KHSRP (Far upstream element-binding protein 2) in Homo sapiens [Q92945] (entries 1 to 248 of 1241)

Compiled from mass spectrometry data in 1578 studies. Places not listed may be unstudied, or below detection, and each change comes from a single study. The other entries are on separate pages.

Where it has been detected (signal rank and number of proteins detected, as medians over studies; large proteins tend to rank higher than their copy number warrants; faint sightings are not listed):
D283 Med cells [no. 53 of 9600 (1 study)]
GSC456 glioblastoma stem cells [no. 47 of 7000 (1 study)]
Flp-In T-REx 293 cells [no. 60 of 8300 (1 study)]
HEK293T cells (Homo sapiens with Human immunodeficiency virus 1) [no. 21 of 800 (1 study)]
naive pluripotent stem cells [no. 51 of 4300 (1 study)]
ventricular zone [no. 43 of 2600 (1 study)]
OMM2.3 cells [no. 50 of 3300 (1 study)]
HEK293T cells (Homo sapiens with Human immunodeficiency virus 2) [no. 25 of 820 (1 study)]
UT-7 cells [no. 71 of 5900 (1 study)]
MDA-MB-435 cells [no. 43 of 2000 (1 study)]
OCI-Ly1 cells [no. 88 of 7900 (1 study)]
embryoid bodies [no. 86 of 7200 (1 study)]
tumor [no. 84 of 6200 (1 study)]
CD34+ hematopoietic stem/progenitor cells [no. 93 of 7000 (1 study)]
NCI-H929 cells [no. 100 of 8500 (1 study)]
HEK293A cells [no. 76 of 4400 (1 study)]
medulloblastoma tumor [no. 110 of 8300 (1 study)]
TEX cells [no. 99 of 6800 (1 study)]
NALM-6 cells [no. 110 of 8100 (1 study)]
iPSC-derived neural cells [no. 110 of 8300 (1 study)]
QBI-293 cells [no. 100 of 7000 (1 study)]
ABC-1 cells [no. 75 of 3300 (1 study)]
H9 embryonic stem cells [no. 91 of 4600 (1 study)]
Burkitt lymphoma tumor [no. 95 of 4900 (1 study)]
RC-K8 cells [no. 120 of 7800 (1 study)]
iPSC-derived neuronal cells [no. 120 of 7600 (1 study)]
JJN-3 cells [no. 130 of 8400 (1 study)]
92-1 cells [no. 77 of 2900 (1 study)]
Kasumi-1 cells [no. 97 of 4500 (3 studies, 94 to 130)]
medulloblastoma [no. 130 of 7700 (2 studies, 100 to 160)]
Hep3B2.1-7 cells [no. 120 of 6600 (1 study)]
RS4;11 cells [no. 110 of 5800 (1 study)]
SUIT-2.028 cells [no. 62 of 1700 (1 study)]
Mono-Mac-6 cells [no. 120 of 6000 (1 study)]
pancreatic neuroendocrine neoplasm [no. 130 of 7000 (1 study)]
Flp-In 293 cells [no. 130 of 7700 (1 study)]
fibroblasts (Homo sapiens with Human betaherpesvirus 5) [no. 130 of 6900 (1 study)]
MD55A3 cells [no. 140 of 7700 (1 study)]
NCM460 cells [no. 58 of 1300 (1 study)]
MM6 cells [no. 120 of 5900 (1 study)]
1321N1 cells [no. 170 of 11000 (1 study)]
KG-1a cells [no. 130 of 6000 (1 study)]
OPM-2 cells [no. 150 of 8100 (1 study)]
hESC-derived organoids [no. 140 of 7200 (1 study)]
neural stem cell spheroids [no. 86 of 2600 (1 study)]
peripheral blood leukocytes [no. 110 of 4100 (1 study)]
HEK293 Flp-In cells [no. 160 of 8400 (1 study)]
HEL92.1.7 cells [no. 130 of 5800 (1 study)]
U1 cells (Homo sapiens with Human immunodeficiency virus 1) [no. 140 of 6400 (1 study)]
1BR3-hTERT cells [no. 150 of 7400 (1 study)]
LNCaP-abl cells [no. 75 of 1900 (1 study)]
spleen [no. 99 of 3200 (1 study)]
SK-N-SH cells (Homo sapiens with Severe acute respiratory syndrome coronavirus 2) [no. 120 of 4600 (1 study)]
ML-2 cells [no. 140 of 5800 (1 study)]
cortical plate [no. 90 of 2600 (1 study)]
EBC-1 cells [no. 130 of 5000 (2 studies, 36 to 220)]
luminal progenitor cells [no. 140 of 5800 (1 study)]
motor cortex [no. 100 of 3000 (1 study)]
451Lu cells [no. 110 of 4000 (1 study)]
Ewing sarcoma cells [no. 160 of 7300 (1 study)]
C-28/I2 cells [no. 110 of 3800 (1 study)]
MOLT-4 cells [no. 140 of 5600 (2 studies, 65 to 210)]
A1847 cells [no. 120 of 4400 (1 study)]
pluripotent stem cells [no. 140 of 5600 (1 study)]
NCI-H23 cells [no. 140 of 5400 (2 studies, 83 to 190)]
T2 cells [no. 130 of 4700 (1 study)]
ovarian clear cell carcinoma cells [no. 150 of 6100 (1 study)]
HEK293T cells [no. 130 of 4700 (50 studies, middle half 96 to 200)]
iPSC-derived astrocytes (Homo sapiens with JC polyomavirus) [no. 170 of 7600 (1 study)]
PL-21 cells [no. 140 of 5700 (1 study)]
CHME3 cells [no. 120 of 3800 (1 study)]
SIG-M5 cells [no. 150 of 5800 (1 study)]
OCI-AML5 cells [no. 150 of 5900 (1 study)]
KBM-7 cells [no. 170 of 7500 (1 study)]
SW480 and SW620 cells [no. 120 of 3700 (1 study)]
NT2 cells [no. 150 of 6100 (2 studies, 95 to 210)]
NCI-H660 cells [no. 190 of 9500 (1 study)]
AC16 cells (Homo sapiens with Severe acute respiratory syndrome coronavirus 2) [no. 130 of 4400 (1 study)]
WM-266-4 cells [no. 100 of 2500 (1 study)]
1411H cells [no. 93 of 2100 (1 study)]
LM2 cells [no. 180 of 7400 (1 study)]
stem cell-derived islets [no. 140 of 4700 (1 study)]
EOL-1 cells [no. 160 of 5900 (1 study)]
Merkel cell carcinoma xenograft tumor (Homo sapiens with Mus musculus) [no. 220 of 11000 (1 study)]
BeWo b30 cells [no. 130 of 4000 (1 study)]
JeKo-1 cells [no. 160 of 5500 (1 study)]
LX-2 cells [no. 180 of 7300 (2 studies, 110 to 250)]
Expi293F cells [no. 120 of 3400 (1 study)]
trophectoderm-like cells [no. 200 of 8600 (1 study)]
RH36 cells [no. 140 of 4300 (1 study)]
NT2-D1 cells [no. 150 of 4800 (1 study)]
MO3.13 cells [no. 96 of 2000 (3 studies, 64 to 380)]
gastric cancer cell lines [no. 190 of 7500 (1 study)]
bladder cancer cell lines [no. 150 of 4900 (1 study)]
LOUCY cells [no. 130 of 3600 (1 study)]
EA.hy926 cells [no. 190 of 7900 (2 studies, 160 to 230)]
KARPAS-45 cells [no. 130 of 3400 (1 study)]
LS180 cells [no. 230 of 11000 (1 study)]
SK-OV-3 cells [no. 130 of 3400 (6 studies, 20 to 400)]
PLB-985 cells [no. 170 of 5900 (1 study)]
ME-1 cells [no. 170 of 5800 (1 study)]
lentoid bodies [no. 210 of 8700 (1 study)]
pericytes (Homo sapiens with Severe acute respiratory syndrome coronavirus 2) [no. 180 of 6500 (1 study)]
Ewing sarcoma xenograft tumors (Homo sapiens with Mus musculus) [no. 170 of 5600 (1 study)]
T-REx-293 cells [no. 190 of 7100 (2 studies, 100 to 280)]
SK-N-BE(2) cells [no. 180 of 6600 (2 studies, 160 to 200)]
RMG-1 cells [no. 110 of 2500 (1 study)]
OCI-AML3 cells [no. 150 of 4300 (3 studies, 89 to 570)]
LNCaP AI cells [no. 180 of 6700 (1 study)]
pericytes (Homo sapiens with Human immunodeficiency virus 1 with Severe acute respiratory syndrome coronavirus 2) [no. 180 of 6500 (1 study)]
SCC13 cells [no. 150 of 4400 (1 study)]
22Rv1 cells [no. 160 of 5100 (9 studies, middle half 110 to 200)]
iPSC-derived podocytes [no. 130 of 3400 (1 study)]
U-937 cells [no. 160 of 4900 (7 studies, 62 to 720)]
MV4-11 cells [no. 180 of 6300 (6 studies, 130 to 320)]
ALL-SIL cells [no. 130 of 3300 (1 study)]
K029A cells [no. 190 of 6600 (1 study)]
SNU-C5 cells [no. 210 of 8000 (1 study)]
iPSC-derived cardiac cells [no. 190 of 6800 (1 study)]
HPB-ALL cells [no. 130 of 3200 (1 study)]
MM.1S cells [no. 180 of 5600 (8 studies, middle half 150 to 300)]
A2780 cells [no. 180 of 6100 (4 studies, 30 to 260)]
HAP1 cells [no. 200 of 7000 (12 studies, middle half 180 to 270)]
MCF7 and T47D cells [no. 210 of 7400 (1 study)]
Patu-T cells [no. 130 of 2800 (1 study)]
293T cells (Homo sapiens with Severe acute respiratory syndrome coronavirus 2) [no. 210 of 7600 (1 study)]
WaGa cells (Homo sapiens with Merkel cell polyomavirus) [no. 160 of 4200 (1 study)]
SKM-1 cells [no. 190 of 6000 (1 study)]
SNU-C5 cells (Homo sapiens with Escherichia coli) [no. 230 of 9100 (1 study)]
diffuse intrinsic pontine glioma cells [no. 120 of 2600 (1 study)]
MEL202 R625G-DEG cells [no. 220 of 7900 (1 study)]
PEER cells [no. 140 of 3400 (1 study)]
OCI-AML2 cells [no. 180 of 5200 (2 studies, 170 to 190)]
KG-1 cells [no. 190 of 6000 (1 study)]
PeTa cells [no. 150 of 3700 (1 study)]
RPMI-8226 cells [no. 170 of 4900 (3 studies, 160 to 280)]
VL-17A cells [no. 190 of 6100 (1 study)]
UPMD2 cells [no. 140 of 3200 (1 study)]
LP-1 cells [no. 220 of 8100 (1 study)]
breast cell lines [no. 120 of 2300 (1 study)]
AMO-1 cells [no. 160 of 3900 (2 studies, 100 to 210)]
OV81.2 cells [no. 210 of 7200 (1 study)]
neural progenitor cells [no. 190 of 5700 (5 studies, 61 to 240)]
P12-ICHIKAWA cells [no. 140 of 3300 (1 study)]
SU-DIPGXIII cells [no. 130 of 2600 (1 study)]
induced pluripotent stem cells [no. 210 of 7000 (20 studies, middle half 190 to 250)]
HBLAK cells [no. 120 of 2400 (1 study)]
hepatic progenitor cells [no. 150 of 3400 (1 study)]
CCRF-CEM cells [no. 150 of 3600 (1 study)]
HaCaT cells (Homo sapiens with Human alphaherpesvirus 1) [no. 200 of 5800 (1 study)]
HL-60 cells [no. 180 of 4600 (6 studies, 50 to 490)]
brainstem organoids [no. 140 of 3000 (1 study)]
MFM223 and MDA-MB-231 cells [no. 220 of 6900 (1 study)]
RD cells [no. 230 of 7700 (2 studies, 180 to 280)]
HFFF2 cells (Homo sapiens with Human betaherpesvirus 5) [no. 220 of 6800 (1 study)]
neural stem cells [no. 240 of 8400 (2 studies, 170 to 310)]
HCT116 cells [no. 190 of 5100 (34 studies, middle half 150 to 240)]
DKFZ-BT66 cells [no. 200 of 5700 (1 study)]
Jurkat cells [no. 190 of 5000 (20 studies, middle half 150 to 320)]
DKFZ-BT40 cells [no. 200 of 5600 (1 study)]
293T cells [no. 200 of 5400 (2 studies, 170 to 220)]
tumor pericytes [no. 200 of 5600 (1 study)]
Huh7 cells (Homo sapiens with SARS coronavirus) [no. 220 of 6500 (1 study)]
SW48 cells [no. 160 of 3400 (1 study)]
OVCAR-8 cells [no. 210 of 6000 (3 studies, 170 to 430)]
2102Ep cells [no. 150 of 3200 (1 study)]
KMS-34 cells [no. 190 of 4700 (1 study)]
RKO cells [no. 200 of 5200 (9 studies, middle half 180 to 220)]
dentate gyrus [no. 190 of 4900 (1 study)]
embryonic stem cells [no. 230 of 7100 (6 studies, 57 to 390)]
HSB-2 cells [no. 160 of 3300 (1 study)]
acute myeloid leukemia cells [no. 180 of 4300 (1 study)]
HSMM-C3 cells [no. 180 of 4100 (1 study)]
DLD-1 cells [no. 170 of 3800 (9 studies, middle half 120 to 410)]
Huh7 xenograft tumor (Homo sapiens with Mus musculus) [no. 190 of 4400 (1 study)]
PC-3 cells [no. 210 of 5800 (10 studies, middle half 200 to 310)]
T-ALL cells [no. 190 of 4800 (2 studies, 190 to 200)]
BJ-5ta cells [no. 230 of 6400 (1 study)]
telencephalic organoids [no. 220 of 5900 (1 study)]
MIA PaCa-2 cells [no. 200 of 5100 (13 studies, middle half 150 to 310)]
DU145 cells [no. 220 of 6200 (2 studies, 220 to 230)]
lymphoma cell lines [no. 270 of 9100 (1 study)]
chronic lymphocytic leukemia cells [no. 180 of 3800 (3 studies, 89 to 260)]
lymphoblastoid cells [no. 170 of 3600 (2 studies, 160 to 180)]
NB1 cells [no. 260 of 8300 (2 studies)]
HEK293 cells [no. 210 of 5300 (54 studies, middle half 100 to 270)]
induced neurons [no. 220 of 5900 (5 studies, 100 to 300)]
MNT-1 cells [no. 220 of 5800 (2 studies, 100 to 340)]
cancer cell lines [no. 240 of 6900 (2 studies, 56 to 430)]
LNCaP cells [no. 210 of 5000 (8 studies, middle half 180 to 250)]
THP-1 cells [no. 200 of 4400 (20 studies, middle half 150 to 260)]
HK-2 cells (Homo sapiens with Severe acute respiratory syndrome coronavirus 2) [no. 190 of 4300 (1 study)]
SK-N-BE(2) cells (Homo sapiens with Human alphaherpesvirus 3) [no. 220 of 5600 (1 study)]
OCI cells [no. 160 of 2900 (1 study)]
MOLM-13 cells [no. 210 of 4800 (4 studies, 150 to 380)]
SiHa cells (Homo sapiens with Human papillomavirus type 16) [no. 190 of 3900 (1 study)]
Caco-2 cells (Homo sapiens with Severe acute respiratory syndrome coronavirus 2) [no. 210 of 5100 (4 studies, 180 to 330)]
LN-229 cells [no. 130 of 2000 (2 studies, 110 to 160)]
low-grade serous ovarian carcinoma cell lines [no. 220 of 5500 (1 study)]
A375 cells [no. 220 of 5600 (16 studies, middle half 150 to 260)]
choroid plexus organoids [no. 240 of 6300 (1 study)]
CD34+ bone marrow cells [no. 190 of 4100 (1 study)]
stem cell-derived cerebral organoids [no. 220 of 5600 (1 study)]
colon cancer cells [no. 240 of 6100 (1 study)]
SKOV3-IP1 cells [no. 240 of 6300 (1 study)]
LS1034 cells [no. 270 of 7900 (1 study)]
SK-MEL-28 cells [no. 260 of 7000 (2 studies)]
kidney organoids [no. 190 of 3800 (2 studies, 150 to 230)]
pluripotent stem cell-derived neurons [no. 200 of 4100 (1 study)]
Huh7 cells (Homo sapiens with Severe acute respiratory syndrome coronavirus 2) [no. 240 of 5900 (2 studies, 140 to 330)]
MEG-01 cells [no. 260 of 7300 (2 studies, 210 to 310)]
UM-UC-3 cells [no. 200 of 4100 (2 studies)]
H292 cells [no. 130 of 1700 (1 study)]
mammary xenograft tumor (Homo sapiens with Mus musculus) [no. 280 of 8100 (1 study)]
DAOY cells [no. 240 of 5900 (2 studies, 180 to 300)]
UPMM3 cells [no. 180 of 3200 (1 study)]
ACH-3P cells [no. 160 of 2600 (1 study)]
HFFF-TERT fibroblasts (Homo sapiens with Human betaherpesvirus 5) [no. 270 of 7000 (2 studies, 250 to 280)]
CD4+ T cells [no. 230 of 5200 (4 studies, 180 to 430)]
K562 cells [no. 240 of 5900 (24 studies, middle half 180 to 340)]
GP2d cells [no. 250 of 6200 (1 study)]
differentiated neural progenitor cells [no. 250 of 5900 (1 study)]
cerebral organoids [no. 240 of 5400 (9 studies, middle half 180 to 300)]
SD-1 cells [no. 240 of 5700 (1 study)]
MelJuSo cells [no. 230 of 5000 (2 studies, 210 to 250)]
SEM cells [no. 290 of 8100 (1 study)]
SUP-T1 cells [no. 170 of 2700 (2 studies, 120 to 220)]
TIG-3 cells [no. 270 of 6700 (1 study)]
SaOS-2 cells [no. 270 of 7000 (1 study)]
U-87 MG cells [no. 240 of 5200 (4 studies, 180 to 1700)]
OVCAR-3 cells [no. 280 of 7300 (3 studies, 230 to 400)]
brain microvascular endothelial cells [no. 230 of 4900 (5 studies, 190 to 390)]
SH-SY5Y cells [no. 280 of 7100 (16 studies, middle half 190 to 370)]
NCI-H292 cells [no. 150 of 2000 (1 study)]
Hs 578T cells [no. 250 of 5600 (2 studies, 200 to 300)]
thymus [no. 190 of 3100 (1 study)]
MOLT-16 cells [no. 200 of 3400 (1 study)]
OV231 cells [no. 290 of 7200 (1 study)]
MCF7-TR cells [no. 120 of 1300 (1 study)]
mobilized peripheral blood CD34+ cells [no. 310 of 8300 (1 study)]
peripheral blood leukemia cells [no. 260 of 5600 (3 studies, 240 to 270)]
astrocytes (Homo sapiens with Human immunodeficiency virus 1 with Severe acute respiratory syndrome coronavirus 2) [no. 250 of 5600 (1 study)]
cortical organoids [no. 240 of 4800 (5 studies, 120 to 320)]
fibroblasts (Homo sapiens with human cytomegalovirus) [no. 280 of 6600 (1 study)]
SNU-423 cells [no. 280 of 6600 (1 study)]
IGROV1 cells [no. 250 of 5200 (1 study)]
H460 cells [no. 240 of 4800 (2 studies, 190 to 280)]
SK-N-SH cells (Homo sapiens with Japanese encephalitis virus) [no. 200 of 3200 (1 study)]